Gallus gallus KRT5 Type II alpha-keratin IIC [A0A146F047]

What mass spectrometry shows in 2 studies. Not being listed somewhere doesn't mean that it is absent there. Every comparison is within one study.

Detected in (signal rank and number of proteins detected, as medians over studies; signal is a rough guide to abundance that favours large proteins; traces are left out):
  bursa of Fabricius (Gallus gallus with Reticuloendotheliosis virus) | #40 of 5600 (1 study)
  chondrogenic micromass culture | #120 of 5900 (1 study)

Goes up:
  chondrogenic micromass cultures from chicken embryonic limb bud chondroprogenitor cells; day 15 vs day 1 of chondrogenic culture: 4.6-fold (n=3)
  chondrogenic micromass cultures from chicken embryonic limb bud chondroprogenitor cells; day 6 vs day 1 of chondrogenic culture: 1.8-fold (n=3)